YFR006W, Uncharacterized peptidase YFR006W in Saccharomyces cerevisiae

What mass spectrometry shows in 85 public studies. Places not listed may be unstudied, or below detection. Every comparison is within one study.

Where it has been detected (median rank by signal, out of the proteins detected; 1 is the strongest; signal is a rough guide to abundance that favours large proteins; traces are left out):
colonies: rank 680 of 2500 (1 study)
cultured cells: rank 1000 of 3200 (75 studies, middle half 840 to 1200)
meiotic cells: rank 950 of 2600 (1 study)

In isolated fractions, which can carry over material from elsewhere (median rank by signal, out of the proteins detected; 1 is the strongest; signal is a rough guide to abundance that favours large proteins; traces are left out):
cultured cells, vacuoles: rank 160 of 1200 (3 studies, 150 to 410)
cultured cells, soluble fraction: rank 610 of 2700 (2 studies, 600 to 620)

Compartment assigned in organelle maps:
cytosol (UniProt gives membrane): yeast cells

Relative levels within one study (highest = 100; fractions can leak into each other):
fractions of cultured cells: ER membranes, Rtn1 immunoisolation 100, whole 51, carbonate-washed membranes 45, crude membranes 28
fractions of cultured cells: 50 kDa filter retentate 100, 100 kDa filter retentate 100, 30 kDa filter retentate 3
fractions of cultured cells: cytosol 100, 6,000 g pellet 91, 3,000 g pellet 71, 12,000 g pellet 55, down to 78,000 g pellet 7

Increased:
soluble fraction of Saccharomyces cerevisiae cultures | 46 °C for 30 min vs 25 °C | 1.8x (n=3)
clarified lysate of Saccharomyces cerevisiae BY4742 cells from log-phase culture | desiccated and rehydrated soluble fraction vs total lysate | 2.4x (n=3)
Saccharomyces cerevisiae cells | ethanol vs glucose as carbon source, wild type | 1.8x (n=4)

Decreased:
Saccharomyces cerevisiae chemostat cultures at dilution rate 0.2 per hour | nitrogen limitation (C/N 30) vs carbon limitation | 1.4x (n=2)
Saccharomyces cerevisiae BY4741 yeast cells | spe1 deletion vs wild type, both under 6 h nitrogen starvation | 1.6x (n=4)

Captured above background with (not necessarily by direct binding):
anti-HA pull-downs from Saccharomyces cerevisiae cell lysates | HA-PUB1 mutant N pull-down vs background control pull-down | quantified only in PUB1 mutant N (n=5)
pull-downs with peptide-coupled SulfoLink beads from cytosolic fractions of Saccharomyces cerevisiae grown on glycerol medium | Tom6 wild-type trap-peptide pull-down vs cysteine-blocked control beads | 11x (n=3)
pull-downs with peptide-coupled SulfoLink beads from cytosolic fractions of Saccharomyces cerevisiae grown on glycerol medium | Tom6 Pfa trap-peptide pull-down vs cysteine-blocked control beads | 51x (n=3)
anti-FLAG pull-downs from lysed mitochondria of Saccharomyces cerevisiae | Phb2-FLAG pull-down vs untagged wild-type control, LDS elution | quantified only in Phb2-FLAG (n=3)

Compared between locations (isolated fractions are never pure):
Saccharomyces cerevisiae cells expressing Elo3 bait grown in SCD complete medium | Elo3-isolated ER membranes vs whole cell lysate | 2.4x higher (n=3)
Saccharomyces cerevisiae cells expressing Rtn1 bait grown in SCD complete medium | Rtn1-isolated ER membranes vs whole cell lysate | 2.1x higher (n=3)